**Helicobacter pylori DNA-directed RNA polymerase subunit omega (rpoZ)**

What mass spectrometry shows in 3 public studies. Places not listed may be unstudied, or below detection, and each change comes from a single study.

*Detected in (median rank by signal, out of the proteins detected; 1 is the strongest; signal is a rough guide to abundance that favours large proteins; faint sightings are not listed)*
• cultured cells [no. 260 of 1100 (3 studies, 200 to 520)]

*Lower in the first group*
• trypsin shaving vs no trypsin, 10 min, PFA-fixed cells — shaving supernatant of live Helicobacter pylori strain J99 cells — 2.1x (n=4)
• trypsin shaving vs no trypsin, 30 min, PFA-fixed cells — shaving supernatant of live Helicobacter pylori strain J99 cells — 1.9x (n=4)